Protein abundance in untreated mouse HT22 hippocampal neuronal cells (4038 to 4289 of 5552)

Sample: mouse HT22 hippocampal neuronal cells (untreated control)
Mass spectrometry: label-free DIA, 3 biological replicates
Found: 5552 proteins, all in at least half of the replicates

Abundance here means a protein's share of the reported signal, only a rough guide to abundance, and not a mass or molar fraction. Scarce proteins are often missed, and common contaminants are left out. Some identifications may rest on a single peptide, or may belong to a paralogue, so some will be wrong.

Kinesin-like protein KIF1B (Kif1b): 10 ppm; Maternal embryonic leucine zipper kinase (Melk): 10 ppm; Vacuolar protein sorting-associated protein 51 homolog (Vps51): 10 ppm; Hyaluronan mediated motility receptor (Hmmr): 10 ppm; Dystrobrevin alpha (Dtna): 10 ppm; Dual E2 ubiquitin-conjugating enzyme/E3 ubiquitin-protein ligase BIRC6 (Birc6): 10 ppm; WD repeat-containing protein 48 (Wdr48): 10 ppm; Mitochondrial tRNA-specific 2-thiouridylase 1 (Trmu): 10 ppm; Hamartin (Tsc1): 10 ppm; Short coiled-coil protein (Scoc): 10 ppm; RNA polymerase II subunit A C-terminal domain phosphatase (Ctdp1): 10 ppm; Ribosome biogenesis protein NSA2 homolog (Nsa2): 10 ppm; G patch domain-containing protein 11 (Gpatch11): 10 ppm; Poly(ADP-ribose) glycohydrolase (Parg): 10 ppm; Sarcosine dehydrogenase, mitochondrial (Sardh): 10 ppm; Filamin A-interacting protein 1-like (Filip1l): 10 ppm; Autophagy protein 5 (Atg5): 10 ppm; Zinc finger C3HC-type protein 1 (Zc3hc1): 10 ppm; ATP-binding cassette sub-family D member 1 (Abcd1): 10 ppm; Ubiquitin-like-conjugating enzyme ATG3 (Atg3): 10 ppm; Epidermal growth factor receptor kinase substrate 8 (Eps8): 10 ppm; NADH dehydrogenase [ubiquinone] 1 alpha subcomplex assembly factor 3 (Ndufaf3): 10 ppm; Pre-B-cell leukemia transcription factor-interacting protein 1 (Pbxip1): 10 ppm; Histone-lysine N-methyltransferase EHMT2 (Ehmt2): 10 ppm; WW domain-binding protein 11 (Wbp11): 9.9 ppm; NADH-ubiquinone oxidoreductase chain 5 (Mtnd5): 9.9 ppm; RUN and FYVE domain-containing protein 1 (Rufy1): 9.9 ppm; Serine/threonine-protein kinase SMG1 (Smg1): 9.9 ppm; Fatty acid desaturase 3 (Fads3): 9.9 ppm.
Mitotic-spindle organizing protein 1 (Mzt1): 9.9 ppm; F-actin-uncapping protein LRRC16A (Carmil1): 9.9 ppm; SKA complex subunit 2 (Ska2): 9.9 ppm; Charged multivesicular body protein 5 (Chmp5): 9.9 ppm; Tumor necrosis factor receptor superfamily member 6 (Fas): 9.8 ppm; Metastasis-associated protein MTA1 (Mta1): 9.8 ppm; Alpha-ketoglutarate-dependent dioxygenase FTO (Fto): 9.8 ppm; E3 ubiquitin-protein ligase TRIM33 (Trim33): 9.8 ppm; CWF19-like protein 1 (Cwf19l1): 9.8 ppm; E3 ubiquitin-protein ligase listerin (Ltn1): 9.8 ppm; E3 ubiquitin-protein ligase MGRN1 (Mgrn1): 9.8 ppm; Zinc finger CCCH-type antiviral protein 1-like (Zc3hav1l): 9.8 ppm; Bifunctional UDP-N-acetylglucosamine 2-epimerase/N-acetylmannosamine kinase (Gne): 9.8 ppm; 60S ribosomal export protein NMD3 (Nmd3): 9.8 ppm; Dehydrogenase/reductase SDR family member 1 (Dhrs1): 9.8 ppm; Cleavage and polyadenylation specificity factor subunit 3 (Cpsf3): 9.7 ppm; Protein-L-histidine N-pros-methyltransferase (Mettl9): 9.7 ppm; WW domain-containing adapter protein with coiled-coil (Wac): 9.7 ppm; Integrator complex subunit 2 (Ints2): 9.7 ppm; Integrator complex subunit 1 (Ints1): 9.7 ppm; Endoplasmic reticulum protein SC65 (P3h4): 9.7 ppm; Signal transducer and activator of transcription 5A (Stat5a): 9.7 ppm; Mitogen-activated protein kinase kinase kinase kinase 5 (Map4k5): 9.7 ppm; Torsin-1A-interacting protein 2, isoform IFRG15 (Tor1aip2): 9.7 ppm; Ubiquinone biosynthesis protein COQ4 homolog, mitochondrial (Coq4): 9.7 ppm; Nucleolar protein 11 (Nol11): 9.7 ppm; U3 small nucleolar ribonucleoprotein protein MPP10 (Mphosph10): 9.7 ppm; Lysyl oxidase homolog 3 (Loxl3): 9.7 ppm; DnaJ homolog subfamily C member 21 (Dnajc21): 9.7 ppm.
Nucleolar GTP-binding protein 2 (Gnl2): 9.7 ppm; Inhibitor of growth protein 1 (Ing1): 9.6 ppm; Ankyrin repeat domain-containing protein 46 (Ankrd46): 9.6 ppm; Vacuolar protein sorting-associated protein 18 homolog (Vps18): 9.6 ppm; Protein ZNRD2 (Znrd2): 9.6 ppm; Protein N-terminal asparagine amidohydrolase (Ntan1): 9.6 ppm; 3'-5' exoribonuclease HELZ2 (Helz2): 9.6 ppm; Neurogenic locus notch homolog protein 2 (Notch2): 9.6 ppm; KRR1 small subunit processome component homolog (Krr1): 9.6 ppm; Protein FAM3A (Fam3a): 9.6 ppm; General transcription and DNA repair factor IIH helicase subunit XPD (Ercc2): 9.6 ppm; Mitogen-activated protein kinase kinase kinase kinase 2 (Map4k2): 9.6 ppm; UBX domain-containing protein 7 (Ubxn7): 9.6 ppm; 1-phosphatidylinositol 4,5-bisphosphate phosphodiesterase delta-3 (Plcd3): 9.6 ppm; Tripartite motif-containing protein 3 (Trim3): 9.6 ppm; Transmembrane protein 50B (Tmem50b): 9.6 ppm; CD109 antigen (Cd109): 9.6 ppm; Transcription initiation factor IIA subunit 1 (Gtf2a1): 9.6 ppm; Amyloid-beta A4 precursor protein-binding family A member 3 (Apba3): 9.6 ppm; BRISC complex subunit Abraxas 2 (Abraxas2): 9.6 ppm; Protein C3orf33 homolog (Q8BN57): 9.6 ppm; Lipid scramblase CLPTM1L (Clptm1l): 9.5 ppm; Transmembrane protein 106B (Tmem106b): 9.5 ppm; Iron-sulfur cluster assembly 1 homolog, mitochondrial (Isca1): 9.5 ppm; Striatin-3 (Strn3): 9.5 ppm; GRAM domain-containing protein 4 (Gramd4): 9.5 ppm; Syntaxin-18 (Stx18): 9.5 ppm; Protein mono-ADP-ribosyltransferase PARP14 (Parp14): 9.5 ppm; U2 small nuclear ribonucleoprotein auxiliary factor 35 kDa subunit-related protein 2 (Zrsr2): 9.5 ppm.
Hematopoietic progenitor cell antigen CD34 (Cd34): 9.5 ppm; tRNA dimethylallyltransferase (Trit1): 9.5 ppm; F-box/LRR-repeat protein 15 (Fbxl15): 9.5 ppm; Echinoderm microtubule-associated protein-like 1 (Eml1): 9.5 ppm; Pantothenate kinase 3 (Pank3): 9.5 ppm; Dolichyl pyrophosphate Glc1Man9GlcNAc2 alpha-1,3-glucosyltransferase (Alg8): 9.5 ppm; Secretory carrier-associated membrane protein 4 (Scamp4): 9.5 ppm; Nipped-B-like protein (Nipbl): 9.4 ppm; CXXC-type zinc finger protein 1 (Cxxc1): 9.4 ppm; DNA polymerase epsilon catalytic subunit A (Pole): 9.4 ppm; Target of rapamycin complex subunit LST8 (Mlst8): 9.4 ppm; Autophagy-related protein 16-1 (Atg16l1): 9.4 ppm; GA-binding protein subunit beta-2 (Gabpb2): 9.4 ppm; Tubulin-folding cofactor B (Tbcb): 9.4 ppm; Mitotic spindle assembly checkpoint protein MAD1 (Mad1l1): 9.4 ppm; Methyl-CpG-binding protein 2 (Mecp2): 9.4 ppm; SWI/SNF-related matrix-associated actin-dependent regulator of chromatin subfamily A-like protein 1 (Smarcal1): 9.4 ppm; Calcium-binding and coiled-coil domain-containing protein 1 (Calcoco1): 9.4 ppm; U3 small nucleolar RNA-associated protein 4 homolog (Utp4): 9.4 ppm; tRNA (adenine(58)-N(1))-methyltransferase catalytic subunit TRMT61A (Trmt61a): 9.4 ppm; Ras GTPase-activating protein 2 (Rasa2): 9.4 ppm; Signal transducing adapter molecule 2 (Stam2): 9.4 ppm; Dipeptidyl peptidase 9 (Dpp9): 9.4 ppm; Synaptojanin-1 (Synj1): 9.4 ppm; Phosphatidylinositol 3-kinase regulatory subunit beta (Pik3r2): 9.4 ppm; Putative glutathione-specific gamma-glutamylcyclotransferase 2 (Chac2): 9.3 ppm; 5'-nucleotidase domain-containing protein 1 (Nt5dc1): 9.3 ppm; Formin-binding protein 4 (Fnbp4): 9.3 ppm; Mediator of RNA polymerase II transcription subunit 16 (Med16): 9.3 ppm.
Guanosine-3',5'-bis(diphosphate) 3'-pyrophosphohydrolase MESH1 (Hddc3): 9.3 ppm; Serine protease 23 (Prss23): 9.3 ppm; DIS3-like exonuclease 2 (Dis3l2): 9.3 ppm; WD repeat-containing protein 7 (Wdr7): 9.3 ppm; Phosphatidylinositol-3-phosphate phosphatase MTMR1 (Mtmr1): 9.3 ppm; General transcription factor IIF subunit 2 (Gtf2f2): 9.3 ppm; CUE domain-containing protein 2 (Cuedc2): 9.2 ppm; Tetratricopeptide repeat protein 9C (Ttc9c): 9.2 ppm; Gamma-tubulin complex component 4 (Tubgcp4): 9.2 ppm; Tetraspanin-14 (Tspan14): 9.2 ppm; Transmembrane protein 119 (Tmem119): 9.2 ppm; Proteasome assembly chaperone 1 (Psmg1): 9.2 ppm; Peroxisomal trans-2-enoyl-CoA reductase (Pecr): 9.2 ppm; UPF0598 protein C8orf82 homolog (Q8VE95): 9.2 ppm; Ubiquinone biosynthesis monooxygenase COQ6, mitochondrial (Coq6): 9.2 ppm; Prostaglandin reductase 2 (Ptgr2): 9.2 ppm; Cell division control protein 45 homolog (Cdc45): 9.2 ppm; Beta-1,4-glucuronyltransferase 1 (B4gat1): 9.2 ppm; TBC1 domain family member 23 (Tbc1d23): 9.1 ppm; E3 ubiquitin-protein ligase FANCL (Fancl): 9.1 ppm; Transcription regulator protein BACH1 (Bach1): 9.1 ppm; Mediator of RNA polymerase II transcription subunit 4 (Med4): 9.1 ppm; TM2 domain-containing protein 2 (Tm2d2): 9.1 ppm; Protein yippee-like 5 (Ypel5): 9.1 ppm; AMP deaminase 3 (Ampd3): 9.1 ppm; Phospholipid-transporting ATPase IH (Atp11a): 9.1 ppm; Protein Hook homolog 2 (Hook2): 9.1 ppm; Dedicator of cytokinesis protein 4 (Dock4): 9.1 ppm; Active regulator of SIRT1 (Rps19bp1): 9.1 ppm.
Zinc finger protein 638 (Znf638): 9.1 ppm; Bromodomain-containing protein 2 (Brd2): 9.1 ppm; Aldehyde dehydrogenase 1A1 (Aldh1a1): 9.1 ppm; Transport and Golgi organization 2 homolog (Tango2): 9.1 ppm; Insulin receptor (Insr): 9.1 ppm; 5'-AMP-activated protein kinase subunit gamma-1 (Prkag1): 9.1 ppm; Cordon-bleu protein-like 1 (Cobll1): 9 ppm; E3 ubiquitin-protein ligase ARIH1 (Arih1): 9 ppm; Methylthioribose-1-phosphate isomerase (Mri1): 9 ppm; Lipoyl synthase, mitochondrial (Lias): 9 ppm; Golgi reassembly-stacking protein 1 (Gorasp1): 9 ppm; EEF1A lysine methyltransferase 2 (Eef1akmt2): 9 ppm; Pre-mRNA-splicing factor 18 (Prpf18): 9 ppm; Protein UXT (Uxt): 9 ppm; Pumilio homolog 2 (Pum2): 9 ppm; Nucleolar complex protein 3 homolog (Noc3l): 9 ppm; Serine/threonine-protein phosphatase CPPED1 (Cpped1): 9 ppm; Cytosolic iron-sulfur assembly component 2A (Ciao2a): 9 ppm; Zinc finger protein 148 (Znf148): 9 ppm; Serine beta-lactamase-like protein LACTB, mitochondrial (Lactb): 9 ppm; SAP30-binding protein (Sap30bp): 9 ppm; COMM domain-containing protein 10 (Commd10): 9 ppm; Metal transporter CNNM2 (Cnnm2): 9 ppm; Biorientation of chromosomes in cell division protein 1-like 1 (Bod1l): 8.9 ppm; Large ribosomal subunit protein mL42 (Mrpl42): 8.9 ppm; FK506-binding protein 15 (Fkbp15): 8.9 ppm; Zinc finger MYM-type protein 2 (Zmym2): 8.9 ppm; Peptide-N(4)-(N-acetyl-beta-glucosaminyl)asparagine amidase (Ngly1): 8.9 ppm; Lon protease homolog 2, peroxisomal (Lonp2): 8.9 ppm.
Transcriptional coactivator YAP1 (Yap1): 8.9 ppm; Metalloendopeptidase OMA1, mitochondrial (Oma1): 8.9 ppm; Lysosomal cobalamin transporter ABCD4 (Abcd4): 8.9 ppm; Kinesin-like protein KIF15 (Kif15): 8.9 ppm; tRNA (guanine-N(7)-)-methyltransferase non-catalytic subunit WDR4 (Wdr4): 8.9 ppm; Golgi SNAP receptor complex member 2 (Gosr2): 8.9 ppm; Ubiquitin carboxyl-terminal hydrolase 8 (Usp8): 8.9 ppm; Protein MIS12 homolog (Mis12): 8.9 ppm; Thrombospondin-1 (Thbs1): 8.9 ppm; A disintegrin and metalloproteinase with thrombospondin motifs 5 (Adamts5): 8.8 ppm; Microsomal triglyceride transfer protein large subunit (Mttp): 8.8 ppm; Protein FAM118A (Fam118a): 8.8 ppm; NEDD8-conjugating enzyme UBE2F (Ube2f): 8.8 ppm; Microfibrillar-associated protein 1A (Mfap1a): 8.8 ppm; Phosphoprotein associated with glycosphingolipid-enriched microdomains 1 (Pag1): 8.8 ppm; Tensin-2 (Tns2): 8.8 ppm; Suppressor of IKBKE 1 (Sike1): 8.8 ppm; Deubiquitinase MYSM1 (Mysm1): 8.8 ppm; SH2B adapter protein 1 (Sh2b1): 8.8 ppm; Immunoglobulin superfamily member 8 (Igsf8): 8.8 ppm; Terminal uridylyltransferase 4 (Tut4): 8.7 ppm; Alpha-ketoglutarate-dependent dioxygenase alkB homolog 3 (Alkbh3): 8.7 ppm; Chromatin modification-related protein MEAF6 (Meaf6): 8.7 ppm; TRAF-type zinc finger domain-containing protein 1 (Trafd1): 8.7 ppm; Large ribosomal subunit protein bL20m (Mrpl20): 8.7 ppm; Protein BUD31 homolog (Bud31): 8.7 ppm; Ras-related protein Rab-19 (Rab19): 8.7 ppm; Lysine-specific demethylase 5A (Kdm5a): 8.7 ppm; Glycerol-3-phosphate acyltransferase 4 (Gpat4): 8.7 ppm.
Pleckstrin homology domain-containing family O member 2 (Plekho2): 8.7 ppm; Arf-GAP with GTPase, ANK repeat and PH domain-containing protein 3 (Agap3): 8.7 ppm; RNA-binding protein 43 (Rbm43): 8.7 ppm; Lactosylceramide alpha-2,3-sialyltransferase (St3gal5): 8.7 ppm; Apoptosis-enhancing nuclease (Aen): 8.6 ppm; Amyloid-beta precursor protein (App): 8.6 ppm; Thiopurine S-methyltransferase (Tpmt): 8.6 ppm; LIM and senescent cell antigen-like-containing domain protein 1 (Lims1): 8.6 ppm; Pre-mRNA-splicing factor CWC22 homolog (Cwc22): 8.6 ppm; Diphthine--ammonia ligase (Dph6): 8.6 ppm; Myotubularin (Mtm1): 8.6 ppm; NF-kappa-B-repressing factor (Nkrf): 8.6 ppm; Coiled-coil domain-containing protein 102A (Ccdc102a): 8.6 ppm; Pleckstrin homology-like domain family B member 1 (Phldb1): 8.6 ppm; dCTP pyrophosphatase 1 (Dctpp1): 8.6 ppm; Serine/threonine-protein kinase TAO1 (Taok1): 8.6 ppm; CCR4-NOT transcription complex subunit 2 (Cnot2): 8.6 ppm; Solute carrier organic anion transporter family member 2A1 (Slco2a1): 8.6 ppm; Interferon-induced protein with tetratricopeptide repeats 2 (Ifit2): 8.6 ppm; Myosin light chain kinase, smooth muscle (Mylk): 8.6 ppm; Paired amphipathic helix protein Sin3b (Sin3b): 8.6 ppm; Ran-binding protein 10 (Ranbp10): 8.5 ppm; All-trans-retinol 13,14-reductase (Retsat): 8.5 ppm; Phosphatidylinositol 3,4,5-trisphosphate 5-phosphatase 2 (Inppl1): 8.5 ppm; Protein OSCP1 (Oscp1): 8.5 ppm; Nuclear receptor coactivator 1 (Ncoa1): 8.5 ppm; WD repeat-containing protein 74 (Wdr74): 8.5 ppm; N-alpha-acetyltransferase 35, NatC auxiliary subunit (Naa35): 8.5 ppm; Cyclin-T1 (Ccnt1): 8.5 ppm.
Probable ATP-dependent RNA helicase DDX28 (Ddx28): 8.5 ppm; Mitochondrial outer membrane protein SLC25A46 (Slc25a46): 8.5 ppm; Ribonucleoside-diphosphate reductase subunit M2 B (Rrm2b): 8.5 ppm; Anaphase-promoting complex subunit 13 (Anapc13): 8.5 ppm; BRD4-interacting chromatin-remodeling complex-associated protein (Bicra): 8.5 ppm; TBC1 domain family member 10B (Tbc1d10b): 8.5 ppm; ATP-dependent DNA helicase DDX31 (Ddx31): 8.5 ppm; PDZ and LIM domain protein 2 (Pdlim2): 8.5 ppm; Phosphatidylinositol 3,4,5-trisphosphate 3-phosphatase and dual-specificity protein phosphatase PTEN (Pten): 8.5 ppm; Tyrosine-protein phosphatase non-receptor type 21 (Ptpn21): 8.5 ppm; Protein phosphatase 1F (Ppm1f): 8.5 ppm; 60S ribosome subunit biogenesis protein NIP7 homolog (Nip7): 8.4 ppm; RILP-like protein 1 (Rilpl1): 8.4 ppm; Protein ABHD1 (Abhd1): 8.4 ppm; Chromodomain-helicase-DNA-binding protein 8 (Chd8): 8.4 ppm; Retinol dehydrogenase 14 (Rdh14): 8.4 ppm; Autophagy-related protein 101 (Atg101): 8.4 ppm; Transcriptional repressor p66-beta (Gatad2b): 8.4 ppm; 3'-5' RNA helicase YTHDC2 (Ythdc2): 8.4 ppm; Valine--tRNA ligase, mitochondrial (Vars2): 8.4 ppm.